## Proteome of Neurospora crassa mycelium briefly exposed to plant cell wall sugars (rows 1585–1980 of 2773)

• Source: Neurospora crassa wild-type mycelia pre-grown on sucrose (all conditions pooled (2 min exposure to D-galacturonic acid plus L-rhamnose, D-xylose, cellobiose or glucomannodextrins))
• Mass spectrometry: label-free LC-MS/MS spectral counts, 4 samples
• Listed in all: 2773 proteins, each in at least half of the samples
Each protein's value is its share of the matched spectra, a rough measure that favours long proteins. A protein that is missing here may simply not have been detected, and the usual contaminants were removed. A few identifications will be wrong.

1585. NCU01145, Uncharacterized protein	0.013%
1586. isn-1, IMP-specific 5'-nucleotidase 1	0.013%
1587. NCU08130, Uncharacterized protein	0.013%
1588. NCU06122, GTPase activating protein Sar1	0.013%
1589. NCU02148, Triacylglycerol lipase	0.013%
1590. csn-6, COP9 signalosome complex subunit 6	0.013%
1591. NCU04485, Pre-rRNA processing protein Esf1	0.013%
1592. NCU07855, FAR1 domain-containing protein	0.013%
1593. NCU04580, Vacuolar protein sorting protein Vps66	0.013%
1594. NCU00596, Lipoyltransferase	0.013%
1595. cac-2, Chromatin assembly factor 1 protein	0.013%
1596. hat-1, Histone acetyltransferase type B catalytic subunit	0.013%
1597. NCU07714, SYO1-like TPR repeats domain-containing protein	0.013%
1598. NCU02139, Annexin ANXC4	0.013%
1599. NCU00424, Spo76 protein	0.013%
1600. NCU03890, Stromal membrane-associated protein	0.013%, seen in 3 of 4
1601. Pad-1, RNA splicing factor Pad-1	0.013%
1602. NCU02748, U three protein 23	0.013%
1603. os-5, mitogen-activated protein kinase kinase	0.013%
1604. NCU05959, Vesicle transport V-SNARE protein VTI1	0.013%
1605. NCU04743, Tubulin-tyrosine ligase	0.013%
1606. NCU03290, Dipeptidyl-peptidase V	0.013%, seen in 3 of 4
1607. NCU01361, Sec39 domain-containing protein	0.013%
1608. NCU04571, Meiotic recombination protein DMC1	0.013%
1609. NCU02635, Mannan polymerase complexes MNN9 subunit	0.013%
1610. mus-27, Chromosome segregation protein	0.013%
1611. NCU02675, RNA-3'-phosphate cyclase	0.013%
1612. vma-8, V-type proton ATPase subunit D	0.013%
1613. NCU07263, Carnitine/acyl carnitine carrier	0.013%
1614. NCU00958, Protein phosphatase	0.013%
1615. NCU00655, enoyl-[acyl-carrier-protein] reductase	0.013%
1616. mtr, N amino acid transport system protein	0.013%
1617. NCU04648, Glutamine-dependent NAD(+) synthetase	0.013%, seen in 3 of 4
1618. bna1, 3-hydroxyanthranilate 3,4-dioxygenase	0.013%, seen in 3 of 4
1619. mrpl23, Large ribosomal subunit protein uL13m	0.013%
1620. NCU04232, Rho termination factor N-terminal domain-containing protein	0.013%
1621. NCU01701, Ribitol kinase	0.013%
1622. NCU03755, Flavin dependent monooxygenase	0.013%
1623. tim13, Mitochondrial import inner membrane translocase subunit tim13	0.013%
1624. acd-3, Acyl-CoA dehydrogenase family member 11	0.013%
1625. NCU01645, WW domain-containing protein	0.013%
1626. NCU02605, DNA-directed RNA polymerases I, II, and III subunit RPABC5	0.013%
1627. pbn1, Protein pbn1	0.013%
1628. NCU03306, Tubulin-specific chaperone A	0.013%, seen in 3 of 4
1629. cyt-2, Holocytochrome-c synthase	0.013%
1630. NCU09866, HECT-type E3 ubiquitin transferase	0.013%
1631. NCU00447, Serine palmitoyltransferase 2	0.013%
1632. NCU06090, SURF6-domain-containing protein	0.013%
1633. NCU02539, DNA replication licensing factor MCM4	0.013%
1634. NCU00435, SNF7 family protein	0.013%
1635. NCU02156, DsDNA-binding protein PDCD5	0.013%
1636. NCU01515, DNA-directed RNA polymerase II subunit RPB3	0.013%
1637. NCU08904, 20S-pre-rRNA D-site endonuclease NOB1	0.013%
1638. NCU16541, Myb-like domain-containing protein	0.013%
1639. NCU00316, Peroxisomal adenine nucleotide transporter 1	0.013%
1640. NCU01659, DDENN domain-containing protein	0.013%
1641. mdk-1, Negative regulator of the PHO system	0.013%
1642. apg-3, Autophagy-related protein 3	0.013%, seen in 3 of 4
1643. NCU02358, Protein SDS23	0.013%
1644. mrp2, Small ribosomal subunit protein uS14m	0.013%
1645. NCU07375, MFS phosphate transporter	0.013%
1646. al-3, Geranylgeranyl pyrophosphate synthase	0.013%
1647. NCU06543, Short/branched chain specific acyl-CoA dehydrogenase, mitochondrial	0.013%
1648. NCU00965, Signal peptidase complex subunit 2	0.013%
1649. NCU00168, 1-acyl-sn-glycerol-3-phosphate acyltransferase	0.011%
1650. NCU06103, Translation initiation factor IF-2, mitochondrial	0.011%
1651. NCU08324, Protein HGH1 homolog	0.011%
1652. NCU10276, Amino acid permease/ SLC12A domain-containing protein	0.011%, seen in 3 of 4
1653. NCU08358, Uncharacterized protein	0.011%
1654. tah-1, TAH-1	0.011%
1655. NCU06506, Uncharacterized protein	0.011%
1656. pcb-2, proteasome endopeptidase complex	0.011%
1657. stk-52, Serine/threonine-protein kinase RIO1	0.011%
1658. NCU05837, Vacuolar protein sorting-associated protein	0.011%, seen in 3 of 4
1659. NCU00562, MFS maltose permease	0.011%
1660. NCU06881, Succinyl-CoA:3-ketoacid-coenzyme A transferase	0.011%
1661. NCU04196, tRNA (adenine(58)-N(1))-methyltransferase catalytic subunit TRM61	0.011%
1662. MCM7, DNA replication licensing factor MCM7	0.011%
1663. 65E11.030, Imidazoleglycerol-phosphate dehydratase	0.011%
1664. nuo11.5, NADH dehydrogenase [ubiquinone] iron-sulfur protein 5	0.011%
1665. casA, Metacaspase-1A	0.011%
1666. NCU00571, Uncharacterized protein	0.011%
1667. NCU08094, Dihydrofolate reductase	0.011%
1668. NCU00812, Exosome complex exonuclease RRP41	0.011%
1669. stk-25, ABC1 protein	0.011%
1670. NCU11297, Very-long-chain 3-oxoacyl-CoA reductase	0.011%
1671. gh63-1, Mannosyl-oligosaccharide glucosidase	0.011%
1672. rcf1, Respiratory supercomplex factor 1, mitochondrial	0.011%
1673. cyp-3, Peptidyl-prolyl cis-trans isomerase H	0.011%
1674. NCU05133, Udp-glucose 4-epimerase	0.011%, seen in 3 of 4
1675. LSM1, U6 snRNA-associated Sm-like protein LSm1	0.011%
1676. vsp-6, Sorting nexin-41	0.011%
1677. NCU07528, tRNA pseudouridine synthase 1	0.011%
1678. NCU03116, Ras GTPase activating protein	0.011%
1679. NCU01163, GAF domain nucleotide-binding protein	0.011%
1680. NCU01878, Vesicle-mediated transporter	0.011%
1681. NCU00798, Uncharacterized protein	0.011%
1682. msp-41, Pre-mRNA-splicing factor syf1	0.011%
1683. NCU05606, Glucosidase 2 subunit beta	0.011%
1684. NCU07793, Mitochondrial fusion and transport protein Ugo1	0.011%
1685. NCU03083, Uncharacterized protein	0.011%
1686. oct-1, Mitochondrial intermediate peptidase	0.011%
1687. NCU16652, Filamentation protein	0.011%
1688. NCU06500, Class E vacuolar protein-sorting machinery protein HSE1	0.011%
1689. NCU00665, Ser/Thr protein phosphatase	0.011%
1690. NCU01471, Nuclear protein SNF4	0.011%
1691. NCU05683, dihydroxy-acid dehydratase	0.011%
1692. NCU00265, Uncharacterized protein	0.011%
1693. mrpl20, Large ribosomal subunit protein mL58	0.011%
1694. NCU12046, Gamma-butyrobetaine dioxygenase	0.011%
1695. gpit-1, GPI transamidase component GPI16	0.011%
1696. NCU09708, PDCD2 C terminal domain-containing protein	0.011%, seen in 3 of 4
1697. NCU04287, Uncharacterized protein	0.011%, seen in 3 of 4
1698. NCU00295, DUF1760-domain-containing protein	0.011%, seen in 3 of 4
1699. NCU03752, EBP domain-containing protein	0.011%
1700. NCU00430, Na(+)/H(+) antiporter 2	0.011%
1701. NCU05116, Phosphoglycerate mutase	0.011%
1702. NCU05251, DNA-directed RNA polymerase subunit	0.011%
1703. NCU01310, Uncharacterized protein	0.011%
1704. NCU16329, CHCH domain-containing protein	0.011%
1705. NCU05075, Mitochondrial tricarboxylate transporter	0.011%
1706. NCU09504, Uncharacterized protein	0.011%, seen in 3 of 4
1707. bfr2, Protein bfr2	0.011%
1708. NCU11338, Uncharacterized protein	0.011%, seen in 3 of 4
1709. NCU02970, Prefoldin subunit 1	0.011%
1710. NCU08475, Post-SET domain-containing protein	0.011%
1711. NCU01487, Uncharacterized protein	0.011%
1712. stk-28, Protein kinase domain-containing protein	0.011%
1713. tim14, Mitochondrial import inner membrane translocase subunit tim14	0.011%
1714. NCU09370, Uncharacterized protein	0.011%
1715. NCU11129, Carboxypeptidase s	0.011%
1716. NCU07878, RRM domain-containing protein	0.011%
1717. NCU01916, Mitochondrial carrier protein RIM2	0.011%
1718. NCU00301, Sas10/Utp3 family protein	0.011%
1719. NCU01436, Questionable protein	0.011%
1720. NCU11187, Signal recognition particle receptor subunit alpha homolog	0.011%, seen in 3 of 4
1721. pex19, Peroxin	0.011%
1722. ppi-1, Peptidyl-prolyl cis-trans isomerase-like 1	0.011%
1723. NCU07956, Pre-rRNA-processing protein PNO1	0.011%
1724. dcc-1, Development and carotenogenesis control-1 protein	0.011%
1725. NCU00794, Ribosome assembly protein 4	0.011%
1726. NCU04098, Monothiol glutaredoxin-5, mitochondrial	0.011%
1727. NCU02530, Cytochrome c oxidase copper chaperone Cox17	0.011%
1728. NCU06311, GMP synthase	0.011%
1729. NCU03543, Autophagy-related protein 27	0.011%
1730. NCU08379, Uncharacterized protein	0.011%
1731. amph-1, Amphiphysin-like lipid raft protein	0.011%
1732. NCU07678, MOSC domain-containing protein	0.011%
1733. NCU12152, NmrA-like domain-containing protein	0.011%
1734. NCU04238, Histone H1-binding protein	0.011%
1735. NCU00879, Serine-threonine kinase receptor-associated protein	0.011%
1736. NCU08957, DUF3824 domain-containing protein	0.011%
1737. NCU05553, Uncharacterized protein	0.011%
1738. NCU08005, NADPH:adrenodoxin oxidoreductase, mitochondrial	0.011%
1739. NCU06194, MBOAT family protein	0.011%
1740. NCU04003, ERP1 protein	0.011%
1741. upl-1, E3 ubiquitin-protein ligase bre1	0.011%
1742. NCU08421, Small-subunit processome Utp12 domain-containing protein	0.011%
1743. NCU00584, Thioesterase domain-containing protein	0.011%
1744. NCU09013, UPF0047 domain-containing protein	0.011%, seen in 3 of 4
1745. stk-23, non-specific serine/threonine protein kinase	0.011%
1746. NCU08275, Aromatic-L-amino-acid decarboxylase	0.011%
1747. NCU06275, Peroxin 11C	0.011%
1748. NCU06404, GTP-binding protein	0.011%
1749. NCU07889, Nudix hydrolase domain-containing protein	0.011%
1750. NCU07023, LAlv9 family protein	0.011%
1751. vma-10, V-type proton ATPase subunit G	0.011%
1752. NCU01997, ABC transporter	0.011%, seen in 3 of 4
1753. NCU01235, Splicing factor 3a subunit 3	0.011%
1754. NCU06659, GTP-binding protein	0.011%
1755. NCU07421, RRM domain-containing protein	0.011%
1756. NCU06740, NADH-ubiquinone reductase complex 1 MLRQ subunit	0.011%
1757. NCU01585, Ubiquitin-like domain-containing protein	0.011%
1758. NCU03782, DNA-directed RNA polymerase II subunit RPB11	0.011%
1759. NCU07173, ADP-ribosylation factor 6	0.011%
1760. al-2, Bifunctional lycopene cyclase/phytoene synthase	0.011%, seen in 3 of 4
1761. NCU06761, sphinganine-1-phosphate aldolase	0.011%
1762. NCU00162, L-type lectin-like domain-containing protein	0.011%, seen in 3 of 4
1763. NCU11372, NOT2/NOT3/NOT5 C-terminal domain-containing protein	0.011%
1764. NCU11258, NADH dehydrogenase [ubiquinone] 1 beta subcomplex subunit 9	0.011%
1765. NCU08962, M protein, serotype 2.1	0.011%
1766. ham-8, Hyphal anastamosis-8 protein	0.011%
1767. NCU00088, 4-nitrophenylphosphatase	0.011%, seen in 3 of 4
1768. NCU04405, Mago nashi protein	0.011%
1769. NCU00566, Synaptobrevin	0.011%
1770. acw-5, Anchored cell wall protein 5	0.011%
1771. ampp, Probable Xaa-Pro aminopeptidase P	0.011%
1772. rho-3, GTP-binding protein RHO3	0.011%, seen in 3 of 4
1773. NCU02729, Transducin family protein	0.011%
1774. NCU06750, Coiled-coil domain-containing protein 25	0.011%
1775. NCU08922, Uncharacterized protein	0.011%, seen in 3 of 4
1776. NCU03952, U3 small nucleolar ribonucleoprotein Mpp10	0.011%
1777. NCU02203, RING-type E3 ubiquitin transferase	0.011%, seen in 3 of 4
1778. csn-3, COP9 signalosome complex subunit 3	0.01%
1779. atp25, ATPase synthesis protein 25, mitochondrial	0.01%, seen in 3 of 4
1780. NCU06945, NmrA-like domain-containing protein	0.01%
1781. NCU04507, GPN-loop GTPase	0.01%
1782. NCU06216, Nuclear condensin complex subunit 3	0.01%
1783. NCU04642, adenosine deaminase	0.01%, seen in 3 of 4
1784. nuo10.6, NADH:ubiquinone oxidoreductase 10.6kD subunit	0.01%
1785. jip5, WD repeat-containing protein jip5	0.01%
1786. COQ5, 2-methoxy-6-polyprenyl-1,4-benzoquinol methylase, mitochondrial	0.01%
1787. NCU07871, Pentatricopeptide repeat protein	0.01%
1788. NCU05802, RNA helicase	0.01%
1789. NCU05591, ABC transporter CDR4	0.01%
1790. NCU06336, tRNA (guanine(26)-N(2))-dimethyltransferase	0.01%, seen in 3 of 4
1791. NCU09892, proline--tRNA ligase	0.01%, seen in 3 of 4
1792. cia84, Complex I intermediate-associated protein 84, mitochondrial	0.0091%
1793. NCU02565, Protein arginine methyltransferase NDUFAF7	0.0091%
1794. elp3, Elongator complex protein 3	0.0091%
1795. mig-8, Pirin	0.009%
1796. NCU07808, ABM domain-containing protein	0.009%
1797. NCU04314, STF2-like protein	0.009%, seen in 3 of 4
1798. NCU02095, Helix-turn-helix domain-containing protein	0.009%
1799. NCU09930, Folic acid synthesis protein FOL1	0.009%, seen in 3 of 4
1800. NCU06780, tRNA (uracil(54)-C(5))-methyltransferase	0.009%
1801. dbp-7, ATP-dependent RNA helicase dbp-7	0.009%
1802. NCU01809, Peroxisomal ATPase PEX1	0.009%, seen in 3 of 4
1803. NCU07439, Conidiation-specific protein 6	0.009%
1804. spe-1, Ornithine decarboxylase	0.009%
1805. NCU09699, Histone acetyltransferase Spt10	0.009%
1806. NCU03596, CRAL/TRIO domain-containing protein	0.009%
1807. NCU06869, Cleavage and polyadenylation specificity factor subunit 2	0.009%
1808. pex8, Peroxin 8	0.009%, seen in 3 of 4
1809. NCU04620, Uncharacterized protein	0.009%
1810. NCU01220, BAG domain-containing protein	0.009%
1811. NCU07952, C2H2 type zinc finger domain-containing protein	0.009%
1812. NCU05797, U5 snRNP complex subunit	0.009%
1813. NCU01568, Mitochondrial carrier	0.009%
1814. tob38, Mitochondrial outer membrane protein	0.009%
1815. NCU00513, Phosphotransferase enzyme family domain-containing protein	0.009%
1816. NCU11348, NADH dehydrogenase [ubiquinone] 1 beta subcomplex subunit 7	0.009%
1817. NCU04243, U3 small nucleolar ribonucleoprotein protein IMP4	0.009%
1818. mob-2b, Protein kinase activator	0.009%
1819. NCU06497, Cell division cycle protein 123	0.009%
1820. mig-5, Aldo-keto reductase family 1 member C13	0.009%
1821. NCU05076, Uncharacterized protein	0.009%
1822. NCU03735, MARVEL domain-containing protein	0.009%
1823. NCU00420, Uncharacterized protein	0.0089%
1824. NCU07238, Uncharacterized protein	0.0089%
1825. NCU05419, hydroxymethylglutaryl-CoA lyase	0.0089%
1826. NCU09378, DNA-directed RNA polymerase II polypeptide	0.0089%
1827. NCU00483, CCHC-type domain-containing protein	0.0089%
1828. NCU03317, Alpha-1,3-glucosyltransferase	0.0089%
1829. NCU07010, Inositol hexakisphosphate and diphosphoinositol-pentakisphosphate kinase	0.0089%
1830. NCU03526, Ubiquitin-activating enzyme E1 3	0.0089%
1831. npl4, Nuclear protein localization protein 4	0.0089%
1832. NCU05602, Uncharacterized protein	0.0089%
1833. rib-4, GTP cyclohydrolase II	0.0089%
1834. NCU16966, Heat shock factor binding protein 1	0.0089%
1835. NCU08362, Chromo domain-containing protein	0.0089%
1836. NCU08023, Cytohesin-2	0.0089%
1837. NCU06856, Ubiquitin fusion degradation protein	0.0089%
1838. NCU05791, SOM1 protein	0.0089%
1839. NCU03632, Protein farnesyltransferase/geranylgeranyltransferase type-1 subunit alpha	0.0089%
1840. NCU16888, RanBD1 domain-containing protein	0.0089%
1841. NCU07548, RRM domain-containing protein	0.0089%
1842. NCU08167, Aerobactin siderophore biosynthesis protein iucB	0.0089%
1843. NCU02661, DNA-directed RNA polymerase subunit	0.0089%
1844. NCU06674, NPCC-domain-containing protein	0.0089%
1845. NCU02963, C-myc binding protein	0.0089%
1846. NCU07438, WASP-like protein las17p	0.0089%
1847. NCU07422, 6-phosphogluconate dehydrogenase C-terminal domain-like protein	0.0089%
1848. NCU01649, Uncharacterized protein	0.0089%
1849. NCU03807, Uncharacterized protein	0.0089%
1850. NCU04578, ATP-dependent Clp protease proteolytic subunit	0.0089%
1851. NCU00348, Pre-mRNA splicing factor	0.0089%
1852. NCU09538, Dipeptidase	0.0089%
1853. NCU09483, Uncharacterized protein	0.0089%
1854. NCU08903, H/ACA ribonucleoprotein complex subunit NOP10	0.0089%
1855. NCU04843, Uncharacterized protein	0.0089%
1856. NCU16676, Uncharacterized protein	0.0089%
1857. NCU04910, S-adenosyl-L-methionine-dependent methyltransferase	0.0089%
1858. NCU00805, BZIP transcription factor	0.0089%
1859. NCU02952, Mucin-7	0.0089%
1860. mrpl49, Large ribosomal subunit protein bL21m	0.0089%
1861. NCU01347, Uncharacterized protein	0.0088%
1862. NCU08840, Chromatin remodeling complex subunit	0.0088%
1863. NCU02800, Arsenite resistance protein Ars2	0.0088%
1864. hsp78, Heat shock protein 78	0.0088%
1865. NCU06676, High-temperature-induced dauer-formation protein	0.0088%
1866. nmp-1, Nuclear distribution protein nudF-2	0.0087%, seen in 3 of 4
1867. NCU08217, Signal recognition particle receptor subunit beta	0.0087%
1868. NCU05232, AP complex subunit beta	0.0087%
1869. NCU03870, AMP-activated protein kinase glycogen-binding domain-containing protein	0.0087%
1870. NCU00695, FAS1 domain-containing protein	0.0087%
1871. NCU07299, Splicing factor 3a subunit 2	0.0087%
1872. LSM4, LSM complex subunit LSM4	0.0087%, seen in 3 of 4
1873. NCU02423, Mitoferrin-1	0.0087%
1874. NCU01657, Cytochrome-c oxidase assembly protein	0.0087%
1875. ntf2, Nuclear transport factor 2	0.0087%
1876. NCU00527, Mitochondrial genome maintenance protein Mgr2	0.0087%
1877. NCU00725, Epsin-3	0.0087%
1878. NCU02716, Pre-mRNA splicing factor	0.0087%
1879. NCU01642, Ras-GAP domain-containing protein	0.0087%, seen in 3 of 4
1880. NCU09297, Condensin complex subunit 1	0.0087%
1881. mrp10, Small ribosomal subunit protein mS37	0.0087%
1882. NCU03572, SWI-SNF complex subunit	0.0087%
1883. chit-1, Chitinase-1	0.0087%
1884. NCU04667, Cell surface protein	0.0087%, seen in 3 of 4
1885. NCU08968, rRNA adenine N(6)-methyltransferase	0.0087%
1886. NCU03296, F1 ATPase assembly protein 11	0.0087%, seen in 3 of 4
1887. mrp49, Large ribosomal subunit protein mL61	0.0087%
1888. NCU08859, Glc8 protein	0.0087%
1889. NCU07794, 2Fe-2S iron-sulfur cluster binding domain-containing protein	0.0087%
1890. rho-4, Rho1	0.0087%
1891. NCU09571, tRNA (adenine(58)-N(1))-methyltransferase non-catalytic subunit TRM6	0.0086%, seen in 3 of 4
1892. NCU09803, Thioredoxin	0.0086%
1893. NCU08380, Plasma membrane phosphatase required for sodium stress response	0.0086%
1894. gng-1, Guanine nucleotide-binding protein subunit gamma	0.0086%
1895. NCU09381, RWD domain-containing protein	0.0086%, seen in 3 of 4
1896. NCU04493, Yeast cell wall synthesis Kre9/Knh1-like N-terminal domain-containing protein	0.0086%
1897. NCU03089, WH2 domain-containing protein	0.0086%
1898. erg-3, Delta(14)-sterol reductase	0.0086%
1899. NCU00456, Uncharacterized protein	0.0086%
1900. dap-1, Dim2-associated protein 1	0.0086%
1901. NCS6, Cytoplasmic tRNA 2-thiolation protein 1	0.0086%, seen in 3 of 4
1902. NCU01469, Translation initiation factor IF-3	0.0086%
1903. mrpl32, Large ribosomal subunit protein bL32m	0.0086%
1904. NCU04455, H/ACA ribonucleoprotein complex non-core subunit NAF1	0.0086%
1905. NCU06410, GTP-binding protein YPT52	0.0086%
1906. NCU02405, Signal recognition particle subunit SRP14	0.0086%
1907. NCU08138, Holocytochrome c-type synthase	0.0086%
1908. NCU06592, HTH CENPB-type domain-containing protein	0.0086%
1909. NCU00676, F1-ATP synthase assembly protein	0.0086%
1910. NCU06145, RING-6	0.0086%
1911. NCU02775, Velvet domain-containing protein	0.0086%
1912. NCU09594, serine--tRNA ligase	0.0086%
1913. csn-4, COP9 signalosome complex subunit 4	0.0086%
1914. NCU09871, Calmodulin	0.0086%
1915. NCU06354, Small nuclear ribonucleoprotein E	0.0086%
1916. NCU03135, COX assembly mitochondrial protein	0.0086%
1917. pam17, Presequence translocated-associated motor subunit pam17, mitochondrial	0.0086%
1918. NCU05841, UMTA	0.0086%
1919. NCU07430, MADS box protein	0.0086%
1920. NCU04647, tRNA N(3)-methylcytidine methyltransferase	0.0086%
1921. NCU05235, Ribosome biogenesis protein RLP24	0.0086%
1922. fbp-1, Fructose-1,6-bisphosphatase	0.0086%, seen in 3 of 4
1923. vsp-5, Sorting nexin-4	0.0086%
1924. tng, Serine/threonine-protein phosphatase	0.0086%
1925. NCU07058, Small nucleolar ribonucleoprotein complex subunit Utp14	0.0086%
1926. NCU03855, General negative regulator of transcription subunit	0.0086%, seen in 3 of 4
1927. NCU10518, General stress response protein Whi2	0.0086%
1928. NCU05776, Amino acid permease	0.0086%
1929. NCU07466, Cystathionine beta-synthase	0.0086%
1930. NCU05266, KH domain-containing protein	0.0086%
1931. NCU09727, NADPH-dependent FMN/FAD containing oxidoreductase	0.0086%
1932. NCU06558, D-amino-acid oxidase	0.0086%
1933. NCU06445, DUF1941-domain-containing protein	0.0086%
1934. NCU06261, uracil phosphoribosyltransferase	0.0086%
1935. gst-3, Glutathione S-transferase	0.0086%
1936. NCU06371, RNA helicase	0.0086%
1937. mcl-1, Myosin chain-like-1 protein	0.0086%
1938. myo2, Myosin type-2 heavy chain 2	0.0086%
1939. NCU08273, Plasma membrane channel protein	0.0086%
1940. NCU02573, FAM96B	0.0086%
1941. NCU10572, Short chain oxidoreductase	0.0086%, seen in 3 of 4
1942. NCU08568, ADP-ribose pyrophosphatase	0.0086%, seen in 3 of 4
1943. NCU01381, Putative gamma-glutamylcyclotransferase	0.0086%, seen in 3 of 4
1944. NCU07191, Uncharacterized protein	0.0085%
1945. tom5, Outer mitochondrial membrane translocase 5	0.0085%
1946. NCU03039, Splicing factor U2AF subunit	0.0085%, seen in 3 of 4
1947. NCU01644, Intracellular protein transporter UsoA	0.0085%, seen in 3 of 4
1948. stk-38, non-specific serine/threonine protein kinase	0.0085%
1949. NCU02977, DUF887 domain-containing protein	0.0085%
1950. vrg-4, GDP-mannose transporter	0.0085%
1951. NCU04815, Lactoylglutathione lyase	0.0085%
1952. acu-6, Phosphoenolpyruvate carboxykinase (ATP)	0.0085%, seen in 3 of 4
1953. NCU02604, Uncharacterized protein	0.0085%
1954. NCU06278, Ribosome assembly protein 1	0.0085%
1955. NCU07746, F-box domain-containing protein	0.0085%
1956. NCU04165, Low-temperature viability protein ltv1	0.0085%, seen in 3 of 4
1957. NCU03542, Enoyl-CoA hydratase/isomerase	0.0085%
1958. NCU06420, Uncharacterized protein	0.0085%
1959. NCU01215, Thioesterase	0.0085%
1960. NCU06688, F-box domain-containing protein	0.0085%
1961. NCU07363, Uncharacterized protein	0.0085%
1962. NCU05716, Defective in cullin neddylation protein	0.0085%
1963. ubr1, E3 ubiquitin-protein ligase	0.0085%
1964. NCU08707, Iron-sulfur assembly protein 1	0.0085%, seen in 3 of 4
1965. NCU06748, DUF1783-domain-containing protein	0.0085%
1966. NCU07495, Sphingolipid long chain base-responsive protein LSP1	0.0085%, seen in 3 of 4
1967. NCU02621, C2H2 transcription factor	0.0085%
1968. NCU08607, Endoplasmic reticulum-Golgi intermediate compartment protein	0.0085%, seen in 3 of 4
1969. NCU04117, ATP-dependent permease MDL2	0.0085%
1970. NCU09303, Mtf2-like C-terminal domain-containing protein	0.0085%
1971. NCU01395, WSC domain-containing protein	0.0085%
1972. scp, Extracellular serine carboxypeptidase	0.0085%, seen in 3 of 4
1973. NCU07126, N-acetyltransferase domain-containing protein	0.0085%
1974. tom6, TOM6	0.0085%
1975. NCU01555, Uncharacterized protein	0.0085%, seen in 3 of 4
1976. NCU00799, Homocysteine S-methyltransferase	0.0084%
1977. kal-1, Homeobox domain-containing protein	0.0084%, seen in 3 of 4
1978. NCU02490, DnaJ domain-containing protein	0.0084%, seen in 3 of 4
1979. acw-7, ACW-7	0.0084%
1980. NCU09347, fructose-2,6-bisphosphate 2-phosphatase	0.0084%